== rpt-3 (Probable 26S proteasome regulatory subunit 6B) in Caenorhabditis elegans [P46502] ==

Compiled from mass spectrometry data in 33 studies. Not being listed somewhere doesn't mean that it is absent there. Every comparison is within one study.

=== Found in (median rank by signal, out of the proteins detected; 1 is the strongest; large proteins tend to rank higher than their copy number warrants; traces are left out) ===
- embryo: no. 190 of 1900 (1 study)
- young adult: no. 400 of 4900 (3 studies, 380 to 1600)
- whole animal: no. 510 of 4700 (4 studies, 380 to 540)
- whole organism: no. 470 of 3800 (7 studies, 440 to 560)
- whole body: no. 520 of 4700 (9 studies, middle half 300 to 620)
- gonad: no. 440 of 2500 (1 study)
- L4 larva: no. 570 of 3800 (2 studies, 490 to 660)
- larva: no. 550 of 3300 (1 study)
- dauer larva: no. 550 of 3100 (1 study)
- germline: no. 320 of 720 (1 study)
- gravid adult: no. 820 of 3400 (1 study)
- adult worm: no. 690 of 2100 (1 study)
- whole worm: no. 580 of 1400 (1 study)
- intestine: no. 740 of 2100 (1 study)

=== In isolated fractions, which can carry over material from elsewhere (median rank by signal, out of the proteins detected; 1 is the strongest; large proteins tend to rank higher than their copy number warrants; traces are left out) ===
- whole animal, insoluble fraction: no. 390 of 3900 (1 study)
- L4 larva, mitochondria: no. 600 of 5900 (1 study)
- whole-animal lysate, soluble fraction: no. 500 of 4000 (1 study)
- whole-animal lysate, insoluble fraction: no. 410 of 2700 (1 study)
- whole animal, polysomes: no. 640 of 2900 (1 study)

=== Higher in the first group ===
- insoluble fraction of lysate from non-synchronized hsp-17 deletion Caenorhabditis elegans heated at 37 °C | added Sip1 vs no added chaperone | 2.2-fold (n=4)

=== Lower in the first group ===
- soluble fraction of lysate from non-synchronized hsp-17 deletion Caenorhabditis elegans heated at 37 °C | added Sip1 vs no added chaperone | 1.7-fold (n=4)
- whole adult C. elegans worms | day 5 vs day 1 of adulthood, wild type | 1.6-fold (n=4)
- whole adult C. elegans worms | day 15 vs day 1 of adulthood, wild type | 2.5-fold (n=4)

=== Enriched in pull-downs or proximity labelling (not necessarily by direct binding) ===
- immunoprecipitates from wild-type Caenorhabditis elegans at day 5 of adulthood | anti-Lys48-linked polyubiquitin IP vs anti-FLAG control IP | 4.3-fold (n=3)
- anti-MYC immunoprecipitates from embryo extracts of Caenorhabditis elegans | LIN-40::MYC pull-down vs untagged N2 control | quantified only in LIN-40::MYC IP (n=4)
- antiserum co-immunoprecipitations from lysate of mixed-stage Caenorhabditis elegans worms | Sip1 pull-down vs pre-immune serum control, at 20 °C | 2.4-fold (n=3)
- antiserum co-immunoprecipitations from lysate of mixed-stage Caenorhabditis elegans worms | Hsp16.2 pull-down vs pre-immune serum control, at 20 °C | 2.6-fold (n=3)
- TurboID proximity-labelling pull-downs from adult Caenorhabditis elegans | TurboID::PRG-1 pull-down vs TurboID::PIE-1 3'UTR control | 4.6-fold (n=3)

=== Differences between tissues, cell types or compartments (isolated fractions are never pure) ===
- Caenorhabditis elegans | gonad vs intestine, single-worm tissue | 1.9-fold higher (n=6)
- Caenorhabditis elegans | gonad vs intestine, tissue pooled from five worms | 1.7-fold higher (n=4)
- Caenorhabditis elegans | gonad vs intestine | 2-fold higher (n=3)